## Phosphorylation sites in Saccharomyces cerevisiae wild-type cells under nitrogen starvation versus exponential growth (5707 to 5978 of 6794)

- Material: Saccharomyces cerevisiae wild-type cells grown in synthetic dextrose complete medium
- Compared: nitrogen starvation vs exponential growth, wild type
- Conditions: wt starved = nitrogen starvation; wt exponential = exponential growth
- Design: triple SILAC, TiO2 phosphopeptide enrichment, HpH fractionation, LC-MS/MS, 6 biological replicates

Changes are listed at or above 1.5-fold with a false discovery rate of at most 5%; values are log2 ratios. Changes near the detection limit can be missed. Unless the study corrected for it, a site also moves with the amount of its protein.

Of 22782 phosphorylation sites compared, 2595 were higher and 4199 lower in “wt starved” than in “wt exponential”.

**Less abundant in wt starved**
- PNO1 S23 – Pre-rRNA-processing protein PNO1 [Q99216] | -0.8, 6/6 agree, q=2e-05
- SIP1 S381 – SNF1 protein kinase subunit beta-1 [P32578] | -0.8, 6/6 agree, q=0.002
- NET1 S270 – Nucleolar protein NET1 [P47035] | -0.8, 6/6 agree, q=5e-05
- SKP2 S35 – F-box protein SKP2 [P42843] | -0.8, 6/6 agree, q=0.003
- ESL1 T88 – EST/SMG-like protein 1 [P40456] | -0.8, 6/6 agree, q=2e-05
- MIX17 S14 – Mitochondrial intermembrane space cysteine motif-containing protein MIX17 [Q03667] | -0.8, 2/2 agree, q=0.007
- SFT1 S7 – Protein transport protein SFT1 [P43682] | -0.8, 6/6 agree, q=0.0008
- IRC8 S704 – Uncharacterized protein IRC8 [P47046] | -0.8, 6/6 agree, q=9e-06
- YPK1 T662 – Serine/threonine-protein kinase YPK1 [P12688] | -0.8, 6/6 agree, q=2e-06
- POL12 T140 – DNA polymerase alpha subunit B [P38121] | -0.8, 5/5 agree, q=0.01
- PLM2 S320 – Protein PLM2 [Q04383] | -0.8, 2/2 agree, q=0.007
- CYK3 S207 – Cytokinesis protein 3 [Q07533] | -0.8, 4/4 agree, q=0.003
- BEM1 S82 – Bud emergence protein 1 [P29366] | -0.8, 6/6 agree, q=6e-05
- PIN4 S522 – RNA-binding protein PIN4 [P34217] | -0.8, 2/2 agree, q=0.007
- SLD3 T644 – DNA replication regulator SLD3 [P53135] | -0.8, 5/5 agree, q=0.0002
- ASE1 S6 – Anaphase spindle elongation protein [P50275] | -0.8, 3/3 agree, q=0.0008
- SLK19 S279 – Kinetochore protein SLK19 [Q08581] | -0.8, 6/6 agree, q=4e-06
- CIC1 T15 – Proteasome-interacting protein CIC1 [P38779] | -0.8, 6/6 agree, q=4e-06
- INP53 S954 – Polyphosphatidylinositol phosphatase INP53 [Q12271] | -0.8, 5/5 agree, q=1e-05
- TLG2 S101 – t-SNARE affecting a late Golgi compartment protein 2 [Q08144] | -0.8, 3/3 agree, q=0.0008
- SRO9 S160 – RNA-binding protein SRO9 [P25567] | -0.8, 3/3 agree, q=0.02
- DOT6 S555 – Transcriptional regulatory protein DOT6 [P40059] | -0.8, 6/6 agree, q=0.01
- RIF1 S1351 – Telomere length regulator protein RIF1 [P29539] | -0.8, 5/5 agree, q=0.0005
- MSG5 T178 – Tyrosine-protein phosphatase MSG5 [P38590] | -0.8, 6/6 agree, q=5e-06
- RIM15 S24 – Serine/threonine-protein kinase RIM15 [P43565] | -0.8, 2/2 agree, q=0.007
- JIP4 T234 – Uncharacterized protein JIP4 [Q03361] | -0.8, 3/3 agree, q=0.03
- TBF1 S3 – Protein TBF1 [Q02457] | -0.8, 6/6 agree, q=8e-06
- ARK1 S481 – Actin-regulating kinase 1 [P53974] | -0.8, 6/6 agree, q=4e-05
- ACO1 S468 – Aconitate hydratase, mitochondrial [P19414] | -0.8, 5/5 agree, q=0.0009
- HLR1 S375 – Protein HLR1 [Q04429] | -0.8, 6/6 agree, q=9e-05
- BOI2 S617 – BEM1-interacting protein 2 [P39969] | -0.8, 3/3 agree, q=0.009
- AIM44 S407 – Altered inheritance of mitochondria protein 44 [Q99299] | -0.8, 6/6 agree, q=7e-06
- DOT6 S590 – Transcriptional regulatory protein DOT6 [P40059] | -0.8, 6/6 agree, q=2e-05
- TPO4 T583 and/or T586 – Polyamine transporter 4 [Q12256] | -0.8, 2/2 agree, q=0.01
- SPA2 S845 – Protein SPA2 [P23201] | -0.8, 2/2 agree, q=0.007
- GIC2 S345 – GTPase-interacting component 2 [Q06648] | -0.8, 6/6 agree, q=8e-06
- LSB6 S319 – Phosphatidylinositol 4-kinase LSB6 [P42951] | -0.8, 6/6 agree, q=3e-06
- AIM24 S16 – Altered inheritance of mitochondria protein 24, mitochondrial [P47127] | -0.8, 5/5 agree, q=0.0003
- PBS2 S38 – MAP kinase kinase PBS2 [P08018] | -0.8, 6/6 agree, q=2e-06
- IRC8 S225 – Uncharacterized protein IRC8 [P47046] | -0.8, 6/6 agree, q=2e-06
- TOD6 S303 – Transcriptional regulatory protein TOD6 [P34219] | -0.8, 5/6 agree, q=0.02
- ASE1 S7 – Anaphase spindle elongation protein [P50275] | -0.8, 5/5 agree, q=0.004
- RGA1 S557 – Rho-type GTPase-activating protein 1 [P39083] | -0.8, 3/3 agree, q=0.0008
- SMY2 S512 – Protein SMY2 [P32909] | -0.8, 4/4 agree, q=0.002
- SKG6 S632 – Protein SKG6 [P32900] | -0.8, 6/6 agree, q=0.003
- DIG2 S15 – Down-regulator of invasive growth 2 [Q03373] | -0.8, 4/4 agree, q=0.005
- MSC3 S450 – Meiotic sister-chromatid recombination protein 3 [Q05812] | -0.8, 5/5 agree, q=0.02
- POL32 S290 – DNA polymerase delta subunit 3 [P47110] | -0.8, 3/3 agree, q=0.0008
- YJR015W S4 – Uncharacterized endoplasmic reticulum membrane protein YJR015W [P47090] | -0.8, 2/2 agree, q=0.007
- PKH2 S625 – Serine/threonine-protein kinase PKH2 [Q12236] | -0.8, 5/5 agree, q=1e-05
- BNI4 T410 – Protein BNI4 [P53858] | -0.8, 6/6 agree, q=8e-05
- PPZ1 S49 – Serine/threonine-protein phosphatase PP-Z1 [P26570] | -0.8, 6/6 agree, q=2e-06
- FAS2 S564 – Fatty acid synthase subunit alpha [P19097] | -0.8, 5/5 agree, q=3e-05
- YCR023C S600 – Major facilitator superfamily domain-containing protein YCR023C [P25351] | -0.8, 6/6 agree, q=2e-05
- NUP42 S245 – Nucleoporin NUP42 [P49686] | -0.8, 4/4 agree, q=0.006
- DUF1 S669 – DUB-associated factor 1 [Q99247] | -0.8, 4/4 agree, q=0.001
- ROG3 S435 – Protein ROG3 [P43602] | -0.8, 6/6 agree, q=3e-06
- NOP7 S271 – Pescadillo homolog [P53261] | -0.8, 4/4 agree, q=0.0005
- HSF1 S788 – Heat shock transcription factor [P10961] | -0.8, 3/3 agree, q=0.02
- AIM44 S421 – Altered inheritance of mitochondria protein 44 [Q99299] | -0.8, 6/6 agree, q=0.0004
- NHP6B T53 – Non-histone chromosomal protein 6B [P11633] | -0.8, 6/6 agree, q=2e-06
- STM1 S55 – Suppressor protein STM1 [P39015] | -0.8, 3/3 agree, q=0.003
- BFA1 S161 – Mitotic check point protein BFA1 [P47113] | -0.8, 6/6 agree, q=4e-05
- SEC16 T1562 – COPII coat assembly protein SEC16 [P48415] | -0.8, 5/5 agree, q=0.0001
- NCL1 T436 – Multisite-specific tRNA:(cytosine-C(5))-methyltransferase [P38205] | -0.8, 3/3 agree, q=0.003
- PKH3 S680 – Serine/threonine-protein kinase PKH3 [Q03306] | -0.8, 5/6 agree, q=0.005
- INP2 S681 – Inheritance of peroxisomes protein 2 [Q03824] | -0.8, 5/5 agree, q=0.002
- SUI3 S57 – Eukaryotic translation initiation factor 2 subunit beta [P09064] | -0.8, 3/3 agree, q=0.001
- TDA1 S509 – Serine/threonine-protein kinase TDA1 [Q03533] | -0.8, 6/6 agree, q=0.0006
- SPC110 S5 – Spindle pole body component 110 [P32380] | -0.8, 5/5 agree, q=0.002
- NOP13 S7 – Nucleolar protein 13 [P53883] | -0.8, 5/6 agree, q=0.02
- SBE2 S185 – Protein SBE2 [P42223] | -0.8, 6/6 agree, q=2e-06
- BNI1 S75 – Protein BNI1 [P41832] | -0.8, 6/6 agree, q=4e-05
- SWI4 S744 – Regulatory protein SWI4 [P25302] | -0.8, 5/5 agree, q=0.002
- PIF1 S210 – ATP-dependent DNA helicase PIF1 [P07271] | -0.8, 3/3 agree, q=0.0008
- MPP10 S298 – U3 small nucleolar RNA-associated protein MPP10 [P47083] | -0.8, 5/5 agree, q=1e-05
- RAX1 S6 – Bud site selection protein RAX1 [Q08760] | -0.8, 6/6 agree, q=5e-05
- ALK1 S216 – Serine/threonine-protein kinase Haspin homolog ALK1 [P43633] | -0.8, 3/3 agree, q=0.003
- TIP41 T55 – Type 2A phosphatase activator TIP41 [Q12199] | -0.8, 6/6 agree, q=2e-06
- SBE22 S118 – Protein SBE22 [P38814] | -0.8, 4/4 agree, q=0.0005
- SML1 S87 – Ribonucleotide reductase inhibitor protein SML1 [Q04964] | -0.8, 6/6 agree, q=2e-06
- PRP46 S58 – Pre-mRNA-splicing factor PRP46 [Q12417] | -0.8, 6/6 agree, q=2e-05
- MSN4 S9 – Zinc finger protein MSN4 [P33749] | -0.8, 5/5 agree, q=5e-05
- SLU7 S151 – Pre-mRNA-splicing factor SLU7 [Q02775] | -0.8, 5/5 agree, q=9e-05
- PBS2 S74 – MAP kinase kinase PBS2 [P08018] | -0.8, 4/4 agree, q=0.0004
- NGR1 S459 – Negative growth regulatory protein NGR1 [P32831] | -0.8, 6/6 agree, q=0.002
- SEC31 S830 – Protein transport protein SEC31 [P38968] | -0.8, 4/4 agree, q=0.0005
- TEC1 T273 – Ty transcription activator TEC1 [P18412] | -0.8, 6/6 agree, q=0.0001
- CLB5 S70 – S-phase entry cyclin-5 [P30283] | -0.8, 4/4 agree, q=0.0002
- SLM2 T621 – Phosphatidylinositol 4,5-bisphosphate-binding protein SLM2 [P53955] | -0.8, 3/3 agree, q=0.0008
- AVO1 S449 – Target of rapamycin complex 2 subunit AVO1 [Q08236] | -0.8, 6/6 agree, q=0.007
- CDC24 S529 – Cell division control protein 24 [P11433] | -0.8, 6/6 agree, q=0.0003
- ECM32 S211 – Putative ATP-dependent RNA helicase ECM32 [P32644] | -0.8, 2/2 agree, q=0.007
- ADH6 S210 – NADP-dependent alcohol dehydrogenase 6 [Q04894] | -0.8, 2/2 agree, q=0.007
- PSY3 S202 – Platinum sensitivity protein 3 [Q12318] | -0.8, 3/3 agree, q=0.009
- SSD1 S474 – Protein SSD1 [P24276] | -0.8, 5/5 agree, q=1e-05
- ATP11 S38 – Protein ATP11, mitochondrial [P32453] | -0.8, 6/6 agree, q=8e-06
- IKI3 S218 – Elongator complex protein 1 [Q06706] | -0.8, 5/5 agree, q=0.0003
- YMR102C S710 – WD repeat-containing protein YMR102C [Q03177] | -0.8, 5/5 agree, q=0.001
- BOI1 S628 – BEM1-interacting protein 1 [P38041] | -0.8, 4/5 agree, q=0.02
- NRP1 S630 – Putative RNA-binding protein involved in heterochromatin assembly [P32770] | -0.8, 6/6 agree, q=0.0003
- RSN1 S185 – Uncharacterized protein RSN1 [Q03516] | -0.8, 2/2 agree, q=0.007
- YLR257W S229 – Uncharacterized protein YLR257W [Q06146] | -0.8, 6/6 agree, q=5e-05
- SPC105 S115 – Outer kinetochore KNL1 complex subunit SPC105 [P53148] | -0.8, 6/6 agree, q=5e-06
- STE5 S43 – Protein STE5 [P32917] | -0.8, 6/6 agree, q=0.0003
- MID2 S327 – Cell wall integrity sensor MID2 [P36027] | -0.8, 5/6 agree, q=0.03
- BUD3 S1527 – Bud site selection protein 3 [P25558] | -0.8, 6/6 agree, q=7e-05
- SPA2 S1087 – Protein SPA2 [P23201] | -0.8, 6/6 agree, q=1e-05
- AVO1 S78 – Target of rapamycin complex 2 subunit AVO1 [Q08236] | -0.8, 6/6 agree, q=4e-05
- SEC16 S1582 – COPII coat assembly protein SEC16 [P48415] | -0.8, 6/6 agree, q=2e-06
- MFB1 S319 – Mitochondrial F-box protein MFB1 [Q04922] | -0.8, 6/6 agree, q=8e-06
- HCM1 T342 – Forkhead transcription factor HCM1 [P25364] | -0.8, 4/4 agree, q=0.01
- ALK1 S219 – Serine/threonine-protein kinase Haspin homolog ALK1 [P43633] | -0.8, 5/5 agree, q=0.0002
- ISR1 S47 – Serine/threonine-protein kinase ISR1 [Q06098] | -0.8, 3/3 agree, q=0.0008
- STF2 S28 – ATPase-stabilizing factor 15 kDa protein [P16965] | -0.8, 5/5 agree, q=0.0001
- TDA3 S436 – Putative oxidoreductase TDA3 [P38758] | -0.8, 6/6 agree, q=0.009
- CDC14 S548 – Tyrosine-protein phosphatase CDC14 [Q00684] | -0.8, 5/5 agree, q=0.01
- MAM3 S603 – Protein MAM3 [Q12296] | -0.8, 6/6 agree, q=6e-06
- MOT2 S312 – General negative regulator of transcription subunit 4 [P34909] | -0.8, 5/5 agree, q=0.0005
- YHR131C S368 – PH domain-containing protein YHR131C [P38835] | -0.8, 4/4 agree, q=0.002
- NRM1 S157 – Transcription factor NRM1 [P53718] | -0.8, 6/6 agree, q=0.001
- ESC1 T1198 – Silent chromatin protein ESC1 [Q03661] | -0.8, 6/6 agree, q=0.02
- BFR1 S81 – Nuclear segregation protein BFR1 [P38934] | -0.8, 4/4 agree, q=0.01
- NUP60 T460 – Nucleoporin NUP60 [P39705] | -0.8, 6/6 agree, q=1e-05
- YMR1 S654 – Phosphoinositide 3-phosphatase [P47147] | -0.8, 3/3 agree, q=0.0009
- SPP41 S563 – Protein SPP41 [P38904] | -0.8, 6/6 agree, q=0.004
- PSO2 S62 – DNA cross-link repair protein PSO2/SNM1 [P30620] | -0.8, 4/4 agree, q=0.0003
- DOT6 S456 – Transcriptional regulatory protein DOT6 [P40059] | -0.8, 5/5 agree, q=2e-05
- PPZ1 S150 – Serine/threonine-protein phosphatase PP-Z1 [P26570] | -0.8, 4/4 agree, q=0.003
- TIF35 S159 – Eukaryotic translation initiation factor 3 subunit G [Q04067] | -0.8, 6/6 agree, q=2e-06
- NET1 T1017 – Nucleolar protein NET1 [P47035] | -0.8, 6/6 agree, q=2e-06
- IRA1 S331 – Inhibitory regulator protein IRA1 [P18963] | -0.8, 5/5 agree, q=0.0005
- TGL4 S756 – Triacylglycerol lipase 4 [P36165] | -0.8, 6/6 agree, q=2e-06
- ACC1 S1059 – Acetyl-CoA carboxylase [Q00955] | -0.8, 4/4 agree, q=0.003
- MLF3 S171 – Protein MLF3 [P32047] | -0.8, 6/6 agree, q=2e-06
- YMR124W S653 – Uncharacterized protein YMR124W [P39523] | -0.8, 2/2 agree, q=0.008
- ZRG8 S668 – Zinc-regulated protein 8 [P40021] | -0.8, 3/3 agree, q=0.0009
- ROX1 S178 – Repressor ROX1 [P25042] | -0.8, 6/6 agree, q=2e-06
- MSB1 S796 – Morphogenesis-related protein MSB1 [P21339] | -0.8, 3/3 agree, q=0.006
- BEM2 S1813 – GTPase-activating protein BEM2/IPL2 [P39960] | -0.8, 6/6 agree, q=0.02
- ATP1 S46 – ATP synthase subunit alpha, mitochondrial [P07251] | -0.8, 3/3 agree, q=0.008
- YFR016C S102 – Uncharacterized protein YFR016C [P43597] | -0.8, 6/6 agree, q=2e-06
- UTP18 S149 – U3 small nucleolar RNA-associated protein 18 [P40362] | -0.8, 2/2 agree, q=0.008
- GIC1 S258 – GTPase-interacting component 1 [P38785] | -0.8, 6/6 agree, q=0.003
- YLR419W S54 – Putative ATP-dependent RNA helicase YLR419W [Q06698] | -0.8, 2/2 agree, q=0.008
- SIR4 T7 – Regulatory protein SIR4 [P11978] | -0.8, 6/6 agree, q=0.0001
- ACF4 T239 – Assembly-complementing factor 4 [P47129] | -0.8, 4/4 agree, q=0.0001
- GIN4 S68 – Serine/threonine-protein kinase GIN4 [Q12263] | -0.8, 3/3 agree, q=0.004
- RTS1 T242 – Serine/threonine-protein phosphatase 2A 56 kDa regulatory subunit delta isoform [P38903] | -0.8, 6/6 agree, q=0.0006
- PTK2 S13 – Serine/threonine-protein kinase PTK2/STK2 [P47116] | -0.8, 6/6 agree, q=0.0003
- SRC1 T291 – Inner nuclear membrane protein SRC1 [Q03707] | -0.8, 6/6 agree, q=2e-06
- STM1 T82 – Suppressor protein STM1 [P39015] | -0.8, 2/2 agree, q=0.02
- SPO71 S169 – Prospore membrane adapter protein SPO71 [Q03868] | -0.8, 6/6 agree, q=2e-06
- NOB1 S183 – 20S-pre-rRNA D-site endonuclease NOB1 [Q08444] | -0.8, 6/6 agree, q=5e-05
- PPZ2 S203 – Serine/threonine-protein phosphatase PP-Z2 [P33329] | -0.8, 6/6 agree, q=2e-05
- SLA1 T435 – Actin cytoskeleton-regulatory complex protein SLA1 [P32790] | -0.8, 4/4 agree, q=0.0003
- POL12 T87 – DNA polymerase alpha subunit B [P38121] | -0.8, 4/4 agree, q=0.0005
- RIF1 S119 – Telomere length regulator protein RIF1 [P29539] | -0.8, 6/6 agree, q=2e-05
- PDH1 T51 – Probable 2-methylcitrate dehydratase [Q12428] | -0.8, 2/2 agree, q=0.008
- MIC19 T67 – MICOS complex subunit MIC19 [P43594] | -0.8, 4/4 agree, q=0.0001
- YNL208W S2 – Uncharacterized protein YNL208W [P40159] | -0.8, 6/6 agree, q=2e-06
- REI1 T111 – Cytoplasmic 60S subunit biogenesis factor REI1 [P38344] | -0.8, 6/6 agree, q=0.0002
- CAF120 S518 – CCR4-NOT transcriptional complex subunit CAF120 [P53836] | -0.8, 6/6 agree, q=2e-06
- SND1 S692 – SRP-independent targeting protein 1 [Q04007] | -0.8, 6/6 agree, q=0.004
- BUD4 S545 – Bud site selection protein 4 [P47136] | -0.8, 5/5 agree, q=2e-05
- TGL4 S727 – Triacylglycerol lipase 4 [P36165] | -0.8, 4/4 agree, q=0.0005
- PRM5 T168 – Pheromone-regulated membrane protein 5 [P40476] | -0.8, 2/2 agree, q=0.008
- YLR419W S57 – Putative ATP-dependent RNA helicase YLR419W [Q06698] | -0.8, 3/3 agree, q=0.03
- BCK2 S435 – Protein BCK2 [P33306] | -0.8, 4/4 agree, q=0.0009
- HOS2 S434 – Probable histone deacetylase HOS2 [P53096] | -0.8, 2/2 agree, q=0.008
- YML119W S310 – Uncharacterized protein YML119W [Q03208] | -0.8, 5/5 agree, q=0.005
- SLK19 T6 – Kinetochore protein SLK19 [Q08581] | -0.8, 4/4 agree, q=0.0009
- KEL1 T47 – Kelch repeat-containing protein 1 [P38853] | -0.8, 5/5 agree, q=0.004
- SRC1 S231 – Inner nuclear membrane protein SRC1 [Q03707] | -0.8, 6/6 agree, q=5e-06
- CDC25 S772 – Cell division control protein 25 [P04821] | -0.8, 6/6 agree, q=0.0002
- APT2 S2 – Adenine phosphoribosyltransferase 2 [P36973] | -0.8, 2/2 agree, q=0.008
- RTN1 T225 – Reticulon-like protein 1 [Q04947] | -0.8, 2/2 agree, q=0.008
- MNR2 S472 – Manganese resistance protein MNR2 [P35724] | -0.8, 6/6 agree, q=3e-06
- TUP1 S278 – General transcriptional corepressor TUP1 [P16649] | -0.8, 2/2 agree, q=0.02
- APM4 S181 – AP-2 complex subunit mu [Q99186] | -0.8, 6/6 agree, q=2e-06
- STB1 S124 – Protein STB1 [P42845] | -0.8, 4/4 agree, q=0.02
- SEC3 S256 – Exocyst complex component SEC3 [P33332] | -0.8, 6/6 agree, q=2e-06
- CDC14 S506 – Tyrosine-protein phosphatase CDC14 [Q00684] | -0.8, 6/6 agree, q=7e-06
- SWE1 T45 – Mitosis inhibitor protein kinase SWE1 [P32944] | -0.8, 2/2 agree, q=0.008
- ERG7 T23 – Lanosterol synthase ERG7 [P38604] | -0.8, 2/2 agree, q=0.008
- HLR1 S85 – Protein HLR1 [Q04429] | -0.8, 5/5 agree, q=0.001
- YML018C S103 – Uncharacterized vacuolar membrane protein YML018C [Q03730] | -0.8, 3/3 agree, q=0.006
- BEM3 T491 – GTPase-activating protein BEM3 [P32873] | -0.8, 4/4 agree, q=0.0001
- SPA2 S1223 – Protein SPA2 [P23201] | -0.8, 4/4 agree, q=0.01
- NUM1 S2516 – Nuclear migration protein NUM1 [Q00402] | -0.8, 6/6 agree, q=2e-05
- TAO3 S2352 – Cell morphogenesis protein PAG1 [P40468] | -0.8, 6/6 agree, q=2e-05
- ACE2 T259 – Metallothionein expression activator [P21192] | -0.8, 6/6 agree, q=7e-06
- GYP1 S69 – GTPase-activating protein GYP1 [Q08484] | -0.8, 6/6 agree, q=8e-06
- SMF1 T50 and/or S53 – Manganese transporter SMF1 [P38925] | -0.8, 3/3 agree, q=0.003
- PXL1 S8 – Paxillin-like protein 1 [P36166] | -0.8, 3/3 agree, q=0.001
- MGM101 S71 – Mitochondrial genome maintenance protein MGM101 [P32787] | -0.8, 6/6 agree, q=0.001
- RTT105 S48 – Regulator of Ty1 transposition protein 105 [P40063] | -0.8, 6/6 agree, q=8e-05
- TAF1 T355 – Transcription initiation factor TFIID subunit 1 [P46677] | -0.8, 6/6 agree, q=3e-06
- DSF2 S371 – Protein DSF2 [P38213] | -0.8, 6/6 agree, q=7e-06
- CCC1 S53 – Protein CCC1 [P47818] | -0.8, 6/6 agree, q=0.02
- PMD1 S849 – Negative regulator of sporulation PMD1 [P32634] | -0.8, 6/6 agree, q=0.005
- JSN1 S108 – Protein JSN1 [P47135] | -0.8, 3/3 agree, q=0.0009
- ALK1 S79 – Serine/threonine-protein kinase Haspin homolog ALK1 [P43633] | -0.8, 6/6 agree, q=2e-05
- RLM1 S299 – Transcription factor RLM1 [Q12224] | -0.8, 4/4 agree, q=0.0001
- BFA1 T216 – Mitotic check point protein BFA1 [P47113] | -0.8, 6/6 agree, q=2e-05
- BUD4 S214 – Bud site selection protein 4 [P47136] | -0.8, 6/6 agree, q=3e-06
- STE20 T448 – Serine/threonine-protein kinase STE20 [Q03497] | -0.8, 6/6 agree, q=0.0001
- STE20 T511 – Serine/threonine-protein kinase STE20 [Q03497] | -0.8, 6/6 agree, q=0.04
- LRE1 T22 – Laminarase-resistance protein LRE1 [P25579] | -0.8, 5/5 agree, q=3e-05
- DBP5 S28 – ATP-dependent RNA helicase DBP5 [P20449] | -0.8, 2/2 agree, q=0.008
- YGR130C S347 – Uncharacterized protein YGR130C [P53278] | -0.8, 6/6 agree, q=3e-06
- JIP4 S592 – Uncharacterized protein JIP4 [Q03361] | -0.8, 6/6 agree, q=3e-06
- TSC11 S41 – Target of rapamycin complex 2 subunit TSC11 [P40061] | -0.8, 3/3 agree, q=0.04
- FPS1 S181 – Glycerol uptake/efflux facilitator protein [P23900] | -0.8, 6/6 agree, q=0.0004
- SSD1 S339 – Protein SSD1 [P24276] | -0.8, 2/2 agree, q=0.03
- SEC21 T634 – Coatomer subunit gamma [P32074] | -0.8, 5/5 agree, q=2e-05
- SPA2 S726 – Protein SPA2 [P23201] | -0.8, 3/3 agree, q=0.003
- STP4 T31 – Zinc finger protein STP4 [Q07351] | -0.7, 6/6 agree, q=6e-06
- VAC17 S119 – vacuole-related protein 17 [P25591] | -0.7, 6/6 agree, q=4e-06
- KIP2 S26 – Kinesin-like protein KIP2 [P28743] | -0.7, 6/6 agree, q=2e-06
- RCN2 S157 – Regulator of calcineurin 2 [Q12044] | -0.7, 6/6 agree, q=0.0004
- REG1 S769 – Resistance to glucose repression protein 1 [Q00816] | -0.7, 6/6 agree, q=3e-06
- TPO3 T114 – Polyamine transporter 3 [Q06451] | -0.7, 4/4 agree, q=0.004
- NUP60 T204 – Nucleoporin NUP60 [P39705] | -0.7, 6/6 agree, q=0.005
- RPC40 T16 – DNA-directed RNA polymerases I and III subunit RPAC1 [P07703] | -0.7, 6/6 agree, q=0.001
- MSB1 S742 – Morphogenesis-related protein MSB1 [P21339] | -0.7, 6/6 agree, q=5e-05
- TOD6 S304 – Transcriptional regulatory protein TOD6 [P34219] | -0.7, 5/6 agree, q=0.01
- SEC21 T633 – Coatomer subunit gamma [P32074] | -0.7, 3/3 agree, q=0.0009
- FIR1 S245 – Factor interacting with REF2 [P40020] | -0.7, 2/2 agree, q=0.008
- DCP2 S817 – m7GpppN-mRNA hydrolase [P53550] | -0.7, 2/2 agree, q=0.008
- ESF1 T432 – Pre-rRNA-processing protein ESF1 [Q06344] | -0.7, 6/6 agree, q=2e-05
- ROM2 S388 – RHO1 GDP-GTP exchange protein 2 [P51862] | -0.7, 5/6 agree, q=0.005
- SUP45 T84 – Eukaryotic peptide chain release factor subunit 1 [P12385] | -0.7, 6/6 agree, q=3e-06
- PAN1 S753 – Actin cytoskeleton-regulatory complex protein PAN1 [P32521] | -0.7, 6/6 agree, q=3e-06
- MKT1 S371 – Post-transcriptional regulator MKT1 [P40850] | -0.7, 2/2 agree, q=0.008
- PIN4 S519 – RNA-binding protein PIN4 [P34217] | -0.7, 6/6 agree, q=0.0004
- YSP2 S476 – Membrane-anchored lipid-binding protein YSP2 [Q06681] | -0.7, 2/2 agree, q=0.008
- IZH4 S10 – ADIPOR-like receptor IZH4 [Q99393] | -0.7, 6/6 agree, q=1e-05
- ALK1 T439 – Serine/threonine-protein kinase Haspin homolog ALK1 [P43633] | -0.7, 6/6 agree, q=6e-06
- YCR023C S321 – Major facilitator superfamily domain-containing protein YCR023C [P25351] | -0.7, 6/6 agree, q=6e-06
- YGR130C S249 – Uncharacterized protein YGR130C [P53278] | -0.7, 6/6 agree, q=7e-06
- NUP2 S317 – Nucleoporin NUP2 [P32499] | -0.7, 4/4 agree, q=0.001
- YDL199C S65 – Putative metabolite transport protein YDL199C [Q12407] | -0.7, 6/6 agree, q=0.005
- VSB1 S842 – Vacuolar basic amino acid transporter VSB1 [P53273] | -0.7, 6/6 agree, q=1e-05
- RGC1 S875 – Regulator of the glycerol channel 1 [Q06108] | -0.7, 3/3 agree, q=0.009
- VPS54 S66 – Vacuolar protein sorting-associated protein 54 [Q12071] | -0.7, 6/6 agree, q=0.01
- LSB5 S193 – LAS seventeen-binding protein 5 [P25369] | -0.7, 5/5 agree, q=0.0002
- TPO3 S110 – Polyamine transporter 3 [Q06451] | -0.7, 6/6 agree, q=4e-05
- HSL7 T720 – Protein arginine N-methyltransferase HSL7 [P38274] | -0.7, 2/2 agree, q=0.01
- UBP3 S371 – Ubiquitin carboxyl-terminal hydrolase 3 [Q01477] | -0.7, 4/4 agree, q=0.001
- YFR016C S201 – Uncharacterized protein YFR016C [P43597] | -0.7, 6/6 agree, q=2e-05
- TIF35 S60 – Eukaryotic translation initiation factor 3 subunit G [Q04067] | -0.7, 4/4 agree, q=0.004
- KEL1 T648 – Kelch repeat-containing protein 1 [P38853] | -0.7, 3/3 agree, q=0.0009
- DOA4 S404 – Ubiquitin carboxyl-terminal hydrolase 4 [P32571] | -0.7, 4/4 agree, q=0.02
- MTC4 S481 – Maintenance of telomere capping protein 4 [P38335] | -0.7, 6/6 agree, q=0.0006
- YPL150W S21 – Putative serine/threonine-protein kinase YPL150W [Q12152] | -0.7, 6/6 agree, q=1e-05
- MLP2 S1547 – Protein MLP2 [P40457] | -0.7, 4/4 agree, q=0.003
- AGE2 S160 – ADP-ribosylation factor GTPase-activating protein effector protein 2 [P40529] | -0.7, 6/6 agree, q=5e-06
- BUD9 T296 – Bud site selection protein 9 [P53226] | -0.7, 4/4 agree, q=0.0001
- ATG18 S201 – Autophagy-related protein 18 [P43601] | -0.7, 4/4 agree, q=0.02
- HAA1 S439 – Transcriptional activator HAA1 [Q12753] | -0.7, 5/5 agree, q=0.0003
- GAL11 S752 – Mediator of RNA polymerase II transcription subunit 15 [P19659] | -0.7, 3/3 agree, q=0.004
- SIP1 S630 – SNF1 protein kinase subunit beta-1 [P32578] | -0.7, 6/6 agree, q=2e-05
- SKN7 S200 – Transcription factor SKN7 [P38889] | -0.7, 5/6 agree, q=0.02
- UBP5 T380 – Ubiquitin carboxyl-terminal hydrolase 5 [P39944] | -0.7, 6/6 agree, q=9e-06
- SLD2 S124 – DNA replication regulator SLD2 [P34252] | -0.7, 6/6 agree, q=0.0003
- ALK1 S449 – Serine/threonine-protein kinase Haspin homolog ALK1 [P43633] | -0.7, 4/4 agree, q=0.0005
- MLF3 S36 – Protein MLF3 [P32047] | -0.7, 4/4 agree, q=0.001
- TEC1 S278 – Ty transcription activator TEC1 [P18412] | -0.7, 5/5 agree, q=2e-05
- MKK1 S17 – MAP kinase kinase MKK1/SSP32 [P32490] | -0.7, 2/2 agree, q=0.008
- BUD3 S913 – Bud site selection protein 3 [P25558] | -0.7, 6/6 agree, q=3e-05
- UBR2 S717 – E3 ubiquitin-protein ligase UBR2 [Q07963] | -0.7, 6/6 agree, q=0.0004